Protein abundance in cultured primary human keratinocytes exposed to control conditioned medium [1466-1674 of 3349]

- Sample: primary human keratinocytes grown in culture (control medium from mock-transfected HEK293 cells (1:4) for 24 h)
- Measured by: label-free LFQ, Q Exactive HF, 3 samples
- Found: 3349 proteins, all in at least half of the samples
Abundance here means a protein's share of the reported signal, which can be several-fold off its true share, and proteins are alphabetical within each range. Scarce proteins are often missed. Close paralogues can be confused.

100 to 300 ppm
symbol	accession	description
ACAD9	Q9H845	Complex I assembly factor ACAD9, mitochondrial
ACY1	Q03154	Aminoacylase-1
AHCYL1	O43865	S-adenosylhomocysteine hydrolase-like protein 1
ARFIP1	P53367	Arfaptin-1
BCAP29	Q9UHQ4	B-cell receptor-associated protein 29
ERMP1	Q7Z2K6	Endoplasmic reticulum metallopeptidase 1
EXOC6B	Q9Y2D4	Exocyst complex component 6B
GLG1	Q92896	Golgi apparatus protein 1
GMFB	P60983	Glia maturation factor beta
GUK1	Q16774	Guanylate kinase
IFI16	Q16666	Gamma-interferon-inducible protein 16
IGF2BP3	O00425	Insulin-like growth factor 2 mRNA-binding protein 3
KLC3	Q6P597	Kinesin light chain 3
MYO1C	O00159	Unconventional myosin-Ic
OPTC	Q9UBM4	Opticin
PALM2AKAP2	Q9Y2D5	PALM2-AKAP2 fusion protein
PBDC1	Q9BVG4	Protein PBDC1
PDLIM2	Q96JY6	PDZ and LIM domain protein 2
PGM1	P36871	Phosphoglucomutase-1
PGRMC2	O15173	Membrane-associated progesterone receptor component 2
PMPCA	Q10713	Mitochondrial-processing peptidase subunit alpha
PPP1R18	Q6NYC8	Phostensin
RAB21	Q9UL25	Ras-related protein Rab-21
RAB32	Q13637	Ras-related protein Rab-32
RAB3GAP2	Q9H2M9	Rab3 GTPase-activating protein non-catalytic subunit
RAB8A	P61006	Ras-related protein Rab-8A
SH3BGRL	O75368	Adapter SH3BGRL
SNX12	Q9UMY4	Sorting nexin-12
SNX6	Q9UNH7	Sorting nexin-6
SRP54	P61011	Signal recognition particle subunit SRP54
SUCLG2	Q96I99	Succinate--CoA ligase [GDP-forming] subunit beta, mitochondrial
TOMM70	O94826	Mitochondrial import receptor subunit TOM70
TPBG	Q13641	Trophoblast glycoprotein
UBE2V2	Q15819	Ubiquitin-conjugating enzyme E2 variant 2
USP7	Q93009	Ubiquitin carboxyl-terminal hydrolase 7
YKT6	O15498	Synaptobrevin homolog YKT6

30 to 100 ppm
gene	accession	name
A2ML1	A8K2U0	Alpha-2-macroglobulin-like protein 1
ACP1	P24666	Low molecular weight phosphotyrosine protein phosphatase
ADSL	P30566	Adenylosuccinate lyase
ADSS2	P30520	Adenylosuccinate synthetase isozyme 2
AGPS	O00116	Alkyldihydroxyacetonephosphate synthase, peroxisomal
AGTRAP	Q6RW13	Type-1 angiotensin II receptor-associated protein
AP1G1	O43747	AP-1 complex subunit gamma-1
APOBEC3C	Q9NRW3	DNA dC->dU-editing enzyme APOBEC-3C
ARSA	P15289	Arylsulfatase A
ATP6V0D1	P61421	V-type proton ATPase subunit d 1
BAIAP2	Q9UQB8	BAR/IMD domain-containing adapter protein 2
BANF1	O75531	Barrier-to-autointegration factor
BAX	Q07812	Apoptosis regulator BAX
BRI3BP/ARHGEF17	Q8WY22	BRI3-binding protein
BROX	Q5VW32	BRO1 domain-containing protein BROX
BUB3	O43684	Mitotic checkpoint protein BUB3
CARS2	Q9HA77	Probable cysteine--tRNA ligase, mitochondrial
CAVIN1	Q6NZI2	Caveolae-associated protein 1
CCAR2	Q8N163	Cell cycle and apoptosis regulator protein 2
CCDC127	Q96BQ5	Coiled-coil domain-containing protein 127
CD81	P60033	CD81 antigen
CHCHD2/CHCHD2P9	Q9Y6H1	Coiled-coil-helix-coiled-coil-helix domain-containing protein 2
CHMP1A	Q9HD42	Charged multivesicular body protein 1a
CISD1	Q9NZ45	CDGSH iron-sulfur domain-containing protein 1
CKAP5	Q14008	Cytoskeleton-associated protein 5
CLINT1	Q14677	Clathrin interactor 1
CLIP1	P30622	CAP-Gly domain-containing linker protein 1
CNPY2	Q9Y2B0	Protein canopy homolog 2
CPOX	P36551	Oxygen-dependent coproporphyrinogen-III oxidase, mitochondrial
CSNK1A1	P48729	Casein kinase I isoform alpha
CTBP2	P56545	C-terminal-binding protein 2
CTSV	O60911	Cathepsin L2
CUL1	Q13616	Cullin-1
DCTPP1	Q9H773	dCTP pyrophosphatase 1
DDX17	Q92841	Probable ATP-dependent RNA helicase DDX17
DDX46	Q7L014	Probable ATP-dependent RNA helicase DDX46
DENR	O43583	Density-regulated protein
DHRS4	Q9BTZ2	Dehydrogenase/reductase SDR family member 4
DUT	P33316	Deoxyuridine 5'-triphosphate nucleotidohydrolase, mitochondrial
DYNC1LI1	Q9Y6G9	Cytoplasmic dynein 1 light intermediate chain 1
DYNLT1	P63172	Dynein light chain Tctex-type 1
ECI2	O75521	Enoyl-CoA delta isomerase 2
ECPAS	Q5VYK3	Proteasome adapter and scaffold protein ECM29
EEA1	Q15075	Early endosome antigen 1
EEF1E1	O43324	Eukaryotic translation elongation factor 1 epsilon-1
EFL1	Q7Z2Z2	Elongation factor-like GTPase 1
EIF4G2	P78344	Eukaryotic translation initiation factor 4 gamma 2
EMD	P50402	Emerin
ENDOD1	O94919	Endonuclease domain-containing 1 protein
EOGT	Q5NDL2	EGF domain-specific O-linked N-acetylglucosamine transferase
EPHA2	P29317	Ephrin type-A receptor 2
ERGIC3	Q9Y282	Endoplasmic reticulum-Golgi intermediate compartment protein 3
FAM114A1	Q8IWE2	Protein NOXP20
GBE1	Q04446	1,4-alpha-glucan-branching enzyme
GGH	Q92820	Gamma-glutamyl hydrolase
GHITM	Q9H3K2	Growth hormone-inducible transmembrane protein
GMPR2	Q9P2T1	GMP reductase 2
GNAS	P63092	Guanine nucleotide-binding protein G(s) subunit alpha isoforms short
GRN	P28799	Progranulin
GSK3B	P49841	Glycogen synthase kinase-3 beta
GTF2F1	P35269	General transcription factor IIF subunit 1
HGS	O14964	Hepatocyte growth factor-regulated tyrosine kinase substrate
HIBCH	Q6NVY1	3-hydroxyisobutyryl-CoA hydrolase, mitochondrial
HIP1R	O75146	Huntingtin-interacting protein 1-related protein
HNRNPA0	Q13151	Heterogeneous nuclear ribonucleoprotein A0
HNRNPH3	P31942	Heterogeneous nuclear ribonucleoprotein H3
HNRNPR	O43390	Heterogeneous nuclear ribonucleoprotein R
HNRNPUL2	Q1KMD3	Heterogeneous nuclear ribonucleoprotein U-like protein 2
HSDL2	Q6YN16	Hydroxysteroid dehydrogenase-like protein 2
IL18	Q14116	Interleukin-18
INF2	Q27J81	Inverted formin-2
KPNA3	O00505	Importin subunit alpha-4
KRT17	Q04695	Keratin, type I cytoskeletal 17
KRT2	P35908	Keratin, type II cytoskeletal 2 epidermal
LANCL1	O43813	Glutathione S-transferase LANCL1
LBR	Q14739	Delta(14)-sterol reductase LBR
LIPA	P38571	Lysosomal acid lipase/cholesteryl ester hydrolase
LRPAP1	P30533	Alpha-2-macroglobulin receptor-associated protein
MAP4K4	O95819	Mitogen-activated protein kinase kinase kinase kinase 4
MAPK14	Q16539	Mitogen-activated protein kinase 14
MBNL1	Q9NR56	Muscleblind-like protein 1
MLEC	Q14165	Malectin
MOB1A	Q9H8S9	MOB kinase activator 1A
MRPL1	Q9BYD6	Large ribosomal subunit protein uL1m
MYCBP	Q99417	c-Myc-binding protein
NAGK	Q9UJ70	N-acetyl-D-glucosamine kinase
NCEH1	Q6PIU2	Neutral cholesterol ester hydrolase 1
NDUFS8	O00217	NADH dehydrogenase [ubiquinone] iron-sulfur protein 8, mitochondrial
NDUFV2	P19404	NADH dehydrogenase [ubiquinone] flavoprotein 2, mitochondrial
NIBAN1	Q9BZQ8	Protein Niban 1
NUDCD3	Q8IVD9	NudC domain-containing protein 3
NUP155	O75694	Nuclear pore complex protein Nup155
OSTF1	Q92882	Osteoclast-stimulating factor 1
OXSR1	O95747	Serine/threonine-protein kinase OSR1
PABPN1/BCL2L2	Q86U42	Polyadenylate-binding protein 2
PACSIN2	Q9UNF0	Protein kinase C and casein kinase substrate in neurons protein 2
PEF1	Q9UBV8	Peflin
PIN1	Q13526	Peptidyl-prolyl cis-trans isomerase NIMA-interacting 1
PLBD2	Q8NHP8	Putative phospholipase B-like 2
PLEKHG3	A1L390	Pleckstrin homology domain-containing family G member 3
PLPBP	O94903	Pyridoxal phosphate homeostasis protein
POFUT1	Q9H488	GDP-fucose protein O-fucosyltransferase 1
POLR2H	P52434	DNA-directed RNA polymerases I, II, and III subunit RPABC3
PPIL4	Q8WUA2	Peptidyl-prolyl cis-trans isomerase-like 4
PPP1R12A	O14974	Protein phosphatase 1 regulatory subunit 12A
PPP4R1	Q8TF05	Serine/threonine-protein phosphatase 4 regulatory subunit 1
PRKAR1A	P10644	cAMP-dependent protein kinase type I-alpha regulatory subunit
PRPF19	Q9UMS4	Pre-mRNA-processing factor 19
PRPS1	P60891	Ribose-phosphate pyrophosphokinase 1
PRPSAP1	Q14558	Phosphoribosyl pyrophosphate synthase-associated protein 1
PTGES2	Q9H7Z7	Prostaglandin E synthase 2
PTPA	Q15257	Serine/threonine-protein phosphatase 2A activator
PTPN11	Q06124	Tyrosine-protein phosphatase non-receptor type 11
RAB5A	P20339	Ras-related protein Rab-5A
RAD23A	P54725	UV excision repair protein RAD23 homolog A
RBM3	P98179	RNA-binding protein 3
RBX1	P62877	E3 ubiquitin-protein ligase RBX1
RNPS1	Q15287	RNA-binding protein with serine-rich domain 1
RSU1	Q15404	Ras suppressor protein 1
RTCA	O00442	RNA 3'-terminal phosphate cyclase
SACM1L	Q9NTJ5	Phosphatidylinositol-3-phosphatase SAC1
SAE1	Q9UBE0	SUMO-activating enzyme subunit 1
SCAMP3	O14828	Secretory carrier-associated membrane protein 3
SDCBP	O00560	Syntenin-1
SDR16C5	Q8N3Y7	Epidermal retinol dehydrogenase 2
SEL1L	Q9UBV2	Protein sel-1 homolog 1
SERF2	P84101	Small EDRK-rich factor 2
SF3B6	Q9Y3B4	Splicing factor 3B subunit 6
SLC25A13	Q9UJS0	Electrogenic aspartate/glutamate antiporter SLC25A13, mitochondrial
SLC35F6	Q8N357	Solute carrier family 35 member F6
SLC39A7	Q92504	Zinc transporter SLC39A7
SLC4A7	Q9Y6M7	Sodium bicarbonate cotransporter 3
SLC7A1	P30825	High affinity cationic amino acid transporter 1
SMU1	Q2TAY7	WD40 repeat-containing protein SMU1
SNRNP200	O75643	U5 small nuclear ribonucleoprotein 200 kDa helicase
SNX2	O60749	Sorting nexin-2
SPAG9	O60271	C-Jun-amino-terminal kinase-interacting protein 4
SPINT2	O43291	Kunitz-type protease inhibitor 2
SQSTM1	Q13501	Sequestosome-1
SRRM1	Q8IYB3	Serine/arginine repetitive matrix protein 1
SRRT	Q9BXP5	Serrate RNA effector molecule homolog
STAM	Q92783	Signal transducing adapter molecule 1
STT3B	Q8TCJ2	Dolichyl-diphosphooligosaccharide--protein glycosyltransferase subunit STT3B
SUMF2	Q8NBJ7	Inactive C-alpha-formylglycine-generating enzyme 2
SWAP70	Q9UH65	Switch-associated protein 70
TAPBP	O15533	Tapasin
TBCD	Q9BTW9	Tubulin-specific chaperone D
TIAL1	Q01085	Nucleolysin TIAR
TIGAR	Q9NQ88	Fructose-2,6-bisphosphatase TIGAR
TMED3	Q9Y3Q3	Transmembrane emp24 domain-containing protein 3
TMEM106B	Q9NUM4	Transmembrane protein 106B
TMEM165	Q9HC07	Putative divalent cation/proton antiporter TMEM165
TMEM205	Q6UW68	Transmembrane protein 205
TMEM256	Q8N2U0	Transmembrane protein 256
TMTC3	Q6ZXV5	Protein O-mannosyl-transferase TMTC3
TP53I11	E9PIK4	Tumor protein p53-inducible protein 11
TPMT	P51580	Thiopurine S-methyltransferase
TRIM25	Q14258	E3 ubiquitin/ISG15 ligase TRIM25
TRIP13	Q15645	Pachytene checkpoint protein 2 homolog
TSFM	P43897	Elongation factor Ts, mitochondrial
UBA3	Q8TBC4	NEDD8-activating enzyme E1 catalytic subunit
UBA5	Q9GZZ9	Ubiquitin-like modifier-activating enzyme 5
UBLCP1	Q8WVY7	Ubiquitin-like domain-containing CTD phosphatase 1
UGDH	O60701	UDP-glucose 6-dehydrogenase
UQCRH	P07919	Cytochrome b-c1 complex subunit 6, mitochondrial
UROD	P06132	Uroporphyrinogen decarboxylase
VBP1	P61758	Prefoldin subunit 3
VPS4A	Q9UN37	Vacuolar protein sorting-associated protein 4A
WDR3	Q9UNX4	WD repeat-containing protein 3
XPOT	O43592	Exportin-T
YARS2	Q9Y2Z4	Tyrosine--tRNA ligase, mitochondrial
YTHDF2	Q9Y5A9	YTH domain-containing family protein 2
ZC3H15	Q8WU90	Zinc finger CCCH domain-containing protein 15